# Apical secretions of mock-infected well-differentiated human pediatric bronchial epithelial cultures

Primary bronchial epithelial cells from children were grown at an air-liquid interface on permeable supports until they formed a pseudostratified, mucociliary epithelium with separate apical (airway-facing) and basolateral sides. This sample is the apical wash from a mock-infected culture, collected 96 hours after treatment with virus-free medium, and serves as the uninfected reference in a study of respiratory syncytial virus infection. Proteins in the wash were precipitated and digested before mass spectrometry.

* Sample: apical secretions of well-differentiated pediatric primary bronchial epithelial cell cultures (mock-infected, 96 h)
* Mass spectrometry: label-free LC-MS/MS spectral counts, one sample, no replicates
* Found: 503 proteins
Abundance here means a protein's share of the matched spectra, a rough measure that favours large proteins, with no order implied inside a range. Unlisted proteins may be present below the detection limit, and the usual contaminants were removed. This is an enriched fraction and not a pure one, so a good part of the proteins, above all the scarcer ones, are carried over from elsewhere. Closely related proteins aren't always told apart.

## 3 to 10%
BPI fold-containing family B member 1 (BPIFB1); Complement C3 (C3); IgGFc-binding protein (FCGBP); Mucin-5B (MUC5B).

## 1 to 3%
Actin, cytoplasmic 1 (ACTB); Complement factor B (CFB); Ceruloplasmin (CP); Neutrophil gelatinase-associated lipocalin (LCN2); Polymeric immunoglobulin receptor (PIGR); Alpha-1-antichymotrypsin (SERPINA3).

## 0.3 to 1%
Alpha-actinin-4 (ACTN4); Agrin (AGRN); Fructose-bisphosphate aldolase A (ALDOA); Annexin A1 (ANXA1); Annexin A2 (ANXA2); BPI fold-containing family A member 1 (BPIFA1); Calreticulin (CALR); Complement factor H (CFH); Calcium and integrin-binding protein 1 (CIB1); Clathrin heavy chain 1 (CLTC); Dipeptidyl peptidase 1 (CTSC); Cathepsin D (CTSD); Desmoplakin (DSP); Alpha-enolase (ENO1); Ezrin (EZR); Filamin-B (FLNB); Fibronectin (FN1); Gelsolin (GSN); Endoplasmic reticulum chaperone BiP (HSPA5); 60 kDa heat shock protein, mitochondrial (HSPD1); Basement membrane-specific heparan sulfate proteoglycan core protein (HSPG2); Ras GTPase-activating-like protein IQGAP1 (IQGAP1); Junction plakoglobin (JUP).
Keratin, type I cytoskeletal 19 (KRT19); Keratin, type II cytoskeletal 7 (KRT7); Laminin subunit alpha-3 (LAMA3); Laminin subunit beta-3 (LAMB3); Laminin subunit gamma-2 (LAMC2); L-lactate dehydrogenase A chain (LDHA); Galectin-3-binding protein (LGALS3BP); Prelamin-A/C (LMNA); Mucin-16 (MUC16); Mucin-4 (MUC4); Mucin-5AC (MUC5AC); Major vault protein (MVP); Myosin-9 (MYH9); Protein disulfide-isomerase (P4HB); Programmed cell death 6-interacting protein (PDCD6IP); Protein disulfide-isomerase A3 (PDIA3); Phosphoglycerate kinase 1 (PGK1); Pyruvate kinase PKM (PKM); Plectin (PLEC); Prominin-1 (PROM1); Sulfhydryl oxidase 1 (QSOX1); Retinoic acid receptor responder protein 1 (RARRES1); Uteroglobin (SCGB1A1).
Leukocyte elastase inhibitor (SERPINB1); Pigment epithelium-derived factor (SERPINF1); Antileukoproteinase (SLPI); Stomatin (STOM); Transketolase (TKT); Tenascin (TNC); Triosephosphate isomerase (TPI1); Tubulin beta-4B chain (TUBB4B); Transitional endoplasmic reticulum ATPase (VCP).

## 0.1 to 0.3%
Aconitate hydratase, mitochondrial (ACO2); Alpha-actinin-1 (ACTN1); Actin-related protein 2 (ACTR2); Actin-related protein 3 (ACTR3); Anterior gradient protein 2 homolog (AGR2); Aldo-keto reductase family 1 member A1 (AKR1A1); Aldehyde dehydrogenase 1A1 (ALDH1A1); Aldehyde dehydrogenase family 3 member B1 (ALDH3B1); Alpha-amylase 1A (AMY1A); Aminopeptidase N (ANPEP); Annexin A11 (ANXA11); Annexin A5 (ANXA5); Amyloid-beta precursor protein (APP); Acid ceramidase (ASAH1); Argininosuccinate synthase (ASS1); Potassium-transporting ATPase alpha chain 2 (ATP12A).
ATP synthase F(1) complex subunit alpha, mitochondrial (ATP5F1A); ATP synthase F(1) complex subunit beta, mitochondrial (ATP5F1B); Beta-1,4-galactosyltransferase 1 (B4GALT1); BAR/IMD domain-containing adapter protein 2 (BAIAP2); Brain acid soluble protein 1 (BASP1); Complement C4-A (C4A); Calmodulin-1 (CALM1); Cullin-associated NEDD8-dissociated protein 1 (CAND1); Adenylyl cyclase-associated protein 1 (CAP1); Calpain-1 catalytic subunit (CAPN1); Calpain-2 catalytic subunit (CAPN2); Calcyphosin (CAPS); Monocyte differentiation antigen CD14 (CD14); Complement decay-accelerating factor (CD55); Cell adhesion molecule CEACAM5 (CEACAM5); Cell adhesion molecule CEACAM6 (CEACAM6).
Cartilage intermediate layer protein 1 (CILP); Chloride intracellular channel protein 1 (CLIC1); Calsyntenin-1 (CLSTN1); Clusterin (CLU); Cytosolic non-specific dipeptidase (CNDP2); Citrate synthase, mitochondrial (CS); Cystatin-C (CST3); Cathepsin B (CTSB); Pro-cathepsin H (CTSH); Dipeptidyl peptidase 3 (DPP3); Elongation factor 1-alpha 1 (EEF1A1); Elongation factor 1-gamma (EEF1G); Elongation factor 2 (EEF2); EH domain-containing protein 4 (EHD4); Epidermal growth factor receptor kinase substrate 8 (EPS8); Epidermal growth factor receptor kinase substrate 8-like protein 1 (EPS8L1).
Epidermal growth factor receptor kinase substrate 8-like protein 2 (EPS8L2); ERO1-like protein alpha (ERO1A); Fatty acid-binding protein 5 (FABP5); Protein FAM3C (FAM3C); Fatty acid synthase (FASN); Fumarate hydratase, mitochondrial (FH); Filamin-A (FLNA); 4-galactosyl-N-acetylglucosaminide 3-alpha-L-fucosyltransferase FUT6 (FUT6); Lysosomal alpha-glucosidase (GAA); Polypeptide N-acetylgalactosaminyltransferase 2 (GALNT2); Neutral alpha-glucosidase AB (GANAB); Glyceraldehyde-3-phosphate dehydrogenase (GAPDH); Rab GDP dissociation inhibitor beta (GDI2); Golgi apparatus protein 1 (GLG1); Glutamate dehydrogenase 1, mitochondrial (GLUD1); Guanine nucleotide-binding protein G(i) subunit alpha-2 (GNAI2).
Guanine nucleotide-binding protein G(q) subunit alpha (GNAQ); Guanine nucleotide-binding protein G(I)/G(S)/G(T) subunit beta-1 (GNB1); Guanine nucleotide-binding protein G(I)/G(S)/G(T) subunit beta-2 (GNB2); Golgi membrane protein 1 (GOLM1); Aspartate aminotransferase, mitochondrial (GOT2); Glypican-1 (GPC1); Glucose-6-phosphate isomerase (GPI); G-protein coupled receptor family C group 5 member C (GPRC5C); Glutathione synthetase (GSS); Glutathione S-transferase P (GSTP1); Histone H1.4 (H1-4); Histone H2B type 1-D (H2BC5); Histone H3.3 (H3-3A); Histone H4 (H4C1); Beta-hexosaminidase subunit alpha (HEXA); Beta-hexosaminidase subunit beta (HEXB).
Heat shock protein HSP 90-alpha (HSP90AA1); Endoplasmin (HSP90B1); Heat shock 70 kDa protein 1A (HSPA1A); Heat shock 70 kDa protein 4 (HSPA4); Heat shock cognate 71 kDa protein (HSPA8); Heat shock protein beta-1 (HSPB1); Isocitrate dehydrogenase [NADP] cytoplasmic (IDH1); Insulin-like growth factor-binding protein 2 (IGFBP2); Insulin-like growth factor-binding protein 3 (IGFBP3); Keratin, type II cytoskeletal 8 (KRT8); L-lactate dehydrogenase B chain (LDHB); Leucine-rich alpha-2-glycoprotein (LRG1); Leukotriene A-4 hydrolase (LTA4H); Tyrosine-protein kinase Lyn (LYN); Core histone macro-H2A.1 (MACROH2A1); Beta-mannosidase (MANBA).
Malate dehydrogenase, cytoplasmic (MDH1); Malate dehydrogenase, mitochondrial (MDH2); Stromelysin-2 (MMP10); Matrix metalloproteinase-9 (MMP9); Mesothelin (MSLN); Moesin (MSN); Mucin-1 (MUC1); Unconventional myosin-Ib (MYO1B); Unconventional myosin-Id (MYO1D); Alpha-N-acetylglucosaminidase (NAGLU); Nucleolin (NCL); Na(+)/H(+) exchange regulatory cofactor NHE-RF1 (NHERF1); Puromycin-sensitive aminopeptidase (NPEPPS); Olfactomedin-4 (OLFM4); Protein disulfide-isomerase A4 (PDIA4); Protein disulfide-isomerase A6 (PDIA6).
Profilin-1 (PFN1); 6-phosphogluconate dehydrogenase, decarboxylating (PGD); Peptidyl-prolyl cis-trans isomerase A (PPIA); Peptidyl-prolyl cis-trans isomerase B (PPIB); Peroxiredoxin-1 (PRDX1); Peroxiredoxin-2 (PRDX2); Peroxiredoxin-6 (PRDX6); Glucosidase 2 subunit beta (PRKCSH); Prosaposin (PSAP); Proteasome subunit alpha type-1 (PSMA1); Proteasome subunit alpha type-4 (PSMA4); Proteasome subunit alpha type-6 (PSMA6); Proteasome subunit alpha type-7 (PSMA7); Proteasome subunit beta type-1 (PSMB1); Proteasome subunit beta type-4 (PSMB4); Peroxidasin homolog (PXDN).
Glycogen phosphorylase, liver form (PYGL); Ras-related protein Rab-10 (RAB10); Ras-related protein Rap-1b (RAP1B); Radixin (RDX); Ribosome-binding protein 1 (RRBP1); Protein S100-A11 (S100A11); Protein S100-A6 (S100A6); Protein S100-A8 (S100A8); Protein S100-A9 (S100A9); Protein S100-P (S100P); 45 kDa calcium-binding protein (SDF4); Methanethiol oxidase (SELENBP1); Serpin B5 (SERPINB5); Serpin B6 (SERPINB6); Serpin B7 (SERPINB7); Plasminogen activator inhibitor 1 (SERPINE1).
14-3-3 protein sigma (SFN); Sodium-dependent phosphate transport protein 2B (SLC34A2); Choline transporter-like protein 4 (SLC44A4); Sodium- and chloride-dependent neutral and basic amino acid transporter B(0+) (SLC6A14); Superoxide dismutase [Mn], mitochondrial (SOD2); Spectrin alpha chain, non-erythrocytic 1 (SPTAN1); Spectrin beta chain, non-erythrocytic 1 (SPTBN1); Alpha-N-acetylgalactosaminide alpha-2,6-sialyltransferase 1 (ST6GALNAC1); Metalloreductase STEAP4 (STEAP4); Serine/threonine-protein kinase 24 (STK24); Syntaxin-binding protein 2 (STXBP2); Transcobalamin-1 (TCN1); Transforming growth factor-beta-induced protein ig-h3 (TGFBI); Protein-glutamine gamma-glutamyltransferase 2 (TGM2); Thrombospondin-1 (THBS1); Voltage-gated chloride channel TMC4 (TMC4).
Transmembrane channel-like protein 5 (TMC5); Tropomyosin alpha-4 chain (TPM4); Tubulin alpha-1B chain (TUBA1B); Ubiquitin-like modifier-activating enzyme 1 (UBA1); Ubiquitin-ribosomal protein eL40 fusion protein (UBA52); Vinculin (VCL); WAP four-disulfide core domain protein 2 (WFDC2); 14-3-3 protein epsilon (YWHAE); 14-3-3 protein zeta/delta (YWHAZ); Pancreatic adenocarcinoma up-regulated factor (ZG16B).

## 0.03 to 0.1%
Alpha-centractin (ACTR1A); Adhesion G-protein coupled receptor F1 (ADGRF1); All-trans-retinol dehydrogenase [NAD(+)] ADH7 (ADH7); Neuroblast differentiation-associated protein AHNAK (AHNAK); Aldo-keto reductase family 1 member C1 (AKR1C1); CD166 antigen (ALCAM); Aldehyde dehydrogenase family 16 member A1 (ALDH16A1); Aldehyde dehydrogenase, dimeric NADP-preferring (ALDH3A1); Polyunsaturated fatty acid lipoxygenase ALOX15 (ALOX15).
Acidic leucine-rich nuclear phosphoprotein 32 family member A (ANP32A); Annexin A4 (ANXA4); Annexin A8 (ANXA8); AP-2 complex subunit beta (AP2B1); Acylamino-acid-releasing enzyme (APEH); DNA repair nuclease/redox regulator APEX1 (APEX1); Amyloid beta precursor like protein 2 (APLP2); Apolipoprotein D (APOD); Coatomer subunit delta (ARCN1).
ADP-ribosylation factor 4 (ARF4); Arginase-1 (ARG1); Rho GDP-dissociation inhibitor 1 (ARHGDIA); Actin-related protein 2/3 complex subunit 1B (ARPC1B); Actin-related protein 2/3 complex subunit 2 (ARPC2); Actin-related protein 2/3 complex subunit 4 (ARPC4); Arrestin domain-containing protein 1 (ARRDC1); Arylsulfatase A (ARSA); Sodium/potassium-transporting ATPase subunit alpha-1 (ATP1A1).
Sodium/potassium-transporting ATPase subunit beta-1 (ATP1B1); Renin receptor (ATP6AP2); V-type proton ATPase catalytic subunit A (ATP6V1A); Attractin (ATRN); Vasopressin-neurophysin 2-copeptin (AVP); Zinc-alpha-2-glycoprotein (AZGP1); Beta-2-microglobulin (B2M); N-acetyllactosaminide beta-1,3-N-acetylglucosaminyltransferase 3 (B3GNT3); Beta-1,4-galactosyltransferase 5 (B4GALT5).
Biotinidase (BTD); Complement component 1 Q subcomponent-binding protein, mitochondrial (C1QBP); Calcium-binding protein 39 (CAB39); Macrophage-capping protein (CAPG); Calpain-5 (CAPN5); Calpain small subunit 1 (CAPNS1); F-actin-capping protein subunit beta (CAPZB); Calpastatin (CAST); C-C motif chemokine 20 (CCL20).
T-complex protein 1 subunit beta (CCT2); T-complex protein 1 subunit gamma (CCT3); T-complex protein 1 subunit delta (CCT4); T-complex protein 1 subunit zeta (CCT6A); T-complex protein 1 subunit eta (CCT7); T-complex protein 1 subunit theta (CCT8); CD44 antigen (CD44); CD59 glycoprotein (CD59); CD81 antigen (CD81).
CD82 antigen (CD82); CD9 antigen (CD9); Cell division control protein 42 homolog (CDC42); Cadherin-1 (CDH1); Complement factor I (CFI); Cofilin-1 (CFL1); Charged multivesicular body protein 4b (CHMP4B); Creatine kinase U-type, mitochondrial (CKMT1A); Calcium-activated chloride channel regulator 4 (CLCA4).
Chloride intracellular channel protein 4 (CLIC4); Chloride intracellular channel protein 6 (CLIC6); Bis(monoacylglycero)phosphate synthase CLN5 (CLN5); Protein canopy homolog 2 (CNPY2); Carboxypeptidase D (CPD); Quinone oxidoreductase (CRYZ); Cystatin-B (CSTB); Di-N-acetylchitobiase (CTBS); Lysosomal protective protein (CTSA).
Cathepsin S (CTSS); Cathepsin Z (CTSZ); Growth-regulated alpha protein (CXCL1); Cytoplasmic FMR1-interacting protein 1 (CYFIP1); Dystroglycan 1 (DAG1); Acyl-CoA-binding protein (DBI); Epithelial discoidin domain-containing receptor 1 (DDR1); Dihydrolipoyl dehydrogenase, mitochondrial (DLD); Dihydrolipoyllysine-residue succinyltransferase component of 2-oxoglutarate dehydrogenase complex, mitochondrial (DLST).
DnaJ homolog subfamily C member 3 (DNAJC3); Deoxyribonuclease-2-alpha (DNASE2); Dipeptidyl peptidase 2 (DPP7); Delta(3,5)-Delta(2,4)-dienoyl-CoA isomerase, mitochondrial (ECH1); Enoyl-CoA delta isomerase 1, mitochondrial (ECI1); Elongation factor 1-delta (EEF1D); EGF-containing fibulin-like extracellular matrix protein 1 (EFEMP1); Eukaryotic initiation factor 4A-I (EIF4A1); Endoplasmic reticulum aminopeptidase 1 (ERAP1).
Endoplasmic reticulum resident protein 29 (ERP29); Endoplasmic reticulum resident protein 44 (ERP44); Tissue factor (F3); Protocadherin Fat 2 (FAT2); Fibulin-1 (FBLN1); Tyrosine-protein kinase FRK (FRK); Fascin (FSCN1); Follistatin-related protein 1 (FSTL1); Ferritin heavy chain (FTH1).
Tissue alpha-L-fucosidase (FUCA1); Plasma alpha-L-fucosidase (FUCA2); N-acetylgalactosaminyltransferase 7 (GALNT7); Beta-1,3-galactosyl-O-glycosyl-glycoprotein beta-1,6-N-acetylglucosaminyltransferase 3 (GCNT3); Guanine deaminase (GDA); Growth/differentiation factor 15 (GDF15); Rab GDP dissociation inhibitor alpha (GDI1); Gamma-glutamyl hydrolase (GGH); Glutathione hydrolase 1 proenzyme (GGT1).
Alpha-galactosidase A (GLA); Beta-galactosidase (GLB1); Glyoxalase domain-containing protein 4 (GLOD4); Ganglioside GM2 activator (GM2A); GDP-mannose 4,6 dehydratase (GMDS); Guanine nucleotide-binding protein subunit alpha-11 (GNA11); Guanine nucleotide-binding protein G(i) subunit alpha-1 (GNAI1); Guanine nucleotide-binding protein G(i) subunit alpha-3 (GNAI3); Guanine nucleotide-binding protein G(s) subunit alpha isoforms short (GNAS).
Guanine nucleotide-binding protein G(I)/G(S)/G(O) subunit gamma-12 (GNG12); N-acetylglucosamine-6-sulfatase (GNS); Aspartate aminotransferase, cytoplasmic (GOT1); Glypican-4 (GPC4); Retinoic acid-induced protein 3 (GPRC5A); Progranulin (GRN); Glutathione reductase, mitochondrial (GSR); Glutathione S-transferase omega-1 (GSTO1); Beta-glucuronidase (GUSB).
Histone H1.0 (H1-0); Histone H2A type 1-B/E (H2AC4); Hepatoma-derived growth factor (HDGF); HLA class I histocompatibility antigen, A alpha chain (HLA-A); Heterogeneous nuclear ribonucleoproteins A2/B1 (HNRNPA2B1); Heterogeneous nuclear ribonucleoprotein K (HNRNPK); Heterogeneous nuclear ribonucleoprotein U (HNRNPU); Heat shock protein HSP 90-beta (HSP90AB1); Heat shock 70 kDa protein 13 (HSPA13).
10 kDa heat shock protein, mitochondrial (HSPE1); Heat shock protein 105 kDa (HSPH1); Hypoxia up-regulated protein 1 (HYOU1); Insulin-like growth factor-binding protein 7 (IGFBP7); Interleukin-1 receptor accessory protein (IL1RAP); Interleukin enhancer-binding factor 2 (ILF2); IST1 homolog (IST1); Kallikrein-10 (KLK10); Importin subunit beta-1 (KPNB1).
Keratin, type I cytoskeletal 18 (KRT18); Laminin subunit alpha-5 (LAMA5); Galectin-1 (LGALS1); Galectin-3 (LGALS3); Galectin-7 (LGALS7); Lipolysis-stimulated lipoprotein receptor (LSR); Lysozyme C (LYZ); Lysosomal alpha-mannosidase (MAN2B1); Alpha-1,3-mannosyl-glycoprotein 2-beta-N-acetylglucosaminyltransferase (MGAT1).
Macrophage migration inhibitory factor (MIF); Interstitial collagenase (MMP1); Mucin-13 (MUC13); Myosin regulatory light chain 12A (MYL12A); Myosin light polypeptide 6 (MYL6); Unconventional myosin-Ic (MYO1C); Myoferlin (MYOF); Alpha-N-acetylgalactosaminidase (NAGA); Nicotinamide phosphoribosyltransferase (NAMPT).
Alpha-soluble NSF attachment protein (NAPA); Asparagine--tRNA ligase, cytoplasmic (NARS1); Protein Niban 2 (NIBAN2); Protein NipSnap homolog 3A (NIPSNAP3A); Putative nucleoside diphosphate kinase (NME2P1); NPC intracellular cholesterol transporter 2 (NPC2); Probable aminopeptidase NPEPL1 (NPEPL1); Nucleophosmin (NPM1); Nucleobindin-1 (NUCB1).
Protein kinase C and casein kinase substrate in neurons protein 2 (PACSIN2); Platelet-activating factor acetylhydrolase IB subunit beta (PAFAH1B1); Peptidyl-glycine alpha-amidating monooxygenase (PAM); Parkinson disease protein 7 (PARK7); Phosphatidylethanolamine-binding protein 1 (PEBP1); ATP-dependent 6-phosphofructokinase, liver type (PFKL); Phosphoglycerate mutase 1 (PGAM1); 6-phosphogluconolactonase (PGLS); Phosphoglucomutase-1 (PGM1).
Phosphopentomutase (PGM2); Elafin (PI3); Plakophilin-1 (PKP1); Procollagen-lysine,2-oxoglutarate 5-dioxygenase 1 (PLOD1); Plastin-3 (PLS3); Phospholipid transfer protein (PLTP); Purine nucleoside phosphorylase (PNP); Peptidyl-prolyl cis-trans isomerase C (PPIC); Thioredoxin-dependent peroxide reductase, mitochondrial (PRDX3).
Peroxiredoxin-5, mitochondrial (PRDX5); Prolyl endopeptidase (PREP); Brain-specific serine protease 4 (PRSS22); Prostate stem cell antigen (PSCA); Proteasome subunit alpha type-2 (PSMA2); Proteasome subunit alpha type-3 (PSMA3); Proteasome subunit alpha type-5 (PSMA5); Proteasome subunit beta type-2 (PSMB2); Proteasome subunit beta type-3 (PSMB3).
Proteasome subunit beta type-5 (PSMB5); Proteasome subunit beta type-8 (PSMB8); Proteasome activator complex subunit 1 (PSME1); Proteasome activator complex subunit 2 (PSME2); Prostaglandin reductase 1 (PTGR1); Ras-related protein Rab-11B (RAB11B); Ras-related protein Rab-27B (RAB27B); Ras-related protein Rab-5C (RAB5C); Ras-related protein Rab-7a (RAB7A).
Ras-related C3 botulinum toxin substrate 1 (RAC1); Small ribosomal subunit protein RACK1 (RACK1); Ras-related protein Ral-A (RALA); Transforming protein RhoA (RHOA); Aminopeptidase B (RNPEP); Large ribosomal subunit protein uL1 (RPL10A); Large ribosomal subunit protein uL10 (RPLP0); Small ribosomal subunit protein uS2B (RPSA2); Ras-related protein R-Ras2 (RRAS2).
Protein S100-A14 (S100A14); Protein S100-A16 (S100A16); Protein S100-A2 (S100A2); Serum amyloid A-1 protein (SAA1); Secretoglobin family 1D member 2 (SCGB1D2); Secretoglobin family 3A member 1 (SCGB3A1); Syntenin-1 (SDCBP); Plasminogen activator inhibitor 2 (SERPINB2); Protein SET (SET).
Sialate O-acetylesterase (SIAE); Nucleotide exchange factor SIL1 (SIL1); Solute carrier family 15 member 2 (SLC15A2); ADP/ATP translocase 2 (SLC25A5); Choline transporter-like protein 2 (SLC44A2); STE20-like serine/threonine-protein kinase (SLK); Acid sphingomyelinase-like phosphodiesterase 3b (SMPDL3B); Synaptosomal-associated protein 23 (SNAP23); Superoxide dismutase [Cu-Zn] (SOD1).
Kunitz-type protease inhibitor 1 (SPINT1); Single-stranded DNA-binding protein, mitochondrial (SSBP1); Putative protein FAM10A4 (ST13P4); Beta-galactoside alpha-2,6-sialyltransferase 1 (ST6GAL1); Transgelin-2 (TAGLN2); Transaldolase (TALDO1); Threonine--tRNA ligase 1, cytoplasmic (TARS1); T-complex protein 1 subunit alpha (TCP1); Trefoil factor 3 (TFF3).
Metalloproteinase inhibitor 1 (TIMP1); Tubulointerstitial nephritis antigen-like (TINAGL1); Quinone oxidoreductase PIG3 (TP53I3); Tripeptidyl-peptidase 1 (TPP1); Tripeptidyl-peptidase 2 (TPP2); Tubulin polymerization-promoting protein family member 3 (TPPP3); Tumor susceptibility gene 101 protein (TSG101); Tetraspanin-1 (TSPAN1); Tubulin beta chain (TUBB).
Thioredoxin domain-containing protein 17 (TXNDC17); Thioredoxin domain-containing protein 5 (TXNDC5); Thioredoxin reductase 1, cytoplasmic (TXNRD1); Thymidine phosphorylase (TYMP); Ubiquitin-conjugating enzyme E2 variant 1 (UBE2V1); UDP-glucose:glycoprotein glucosyltransferase 1 (UGGT1); UTP--glucose-1-phosphate uridylyltransferase (UGP2); Uroplakin-3b-like protein 1 (UPK3BL1); Vesicle-associated membrane protein 8 (VAMP8).
Vitelline membrane outer layer protein 1 homolog (VMO1); V-set and transmembrane domain-containing protein 2-like protein (VSTM2L); Tryptophan--tRNA ligase, cytoplasmic (WARS1); WD repeat-containing protein 1 (WDR1); Tyrosine-protein kinase Yes (YES1); 14-3-3 protein gamma (YWHAG); 14-3-3 protein theta (YWHAQ).

Well-known airway surface and mucosal defence proteins rank high, including complement C3, IgGFc-binding protein, the BPI-fold proteins BPIFB1 and BPIFA1, the gel-forming mucins MUC5B and MUC5AC, lipocalin-2 and the polymeric immunoglobulin receptor. Cytoskeletal and glycolytic proteins such as actin, ezrin, enolase and pyruvate kinase are also prominent, so the wash likely contains material released from shed or damaged cells as well as true secretions. Values are each protein's share of the sample's total spectral counts, not absolute amounts.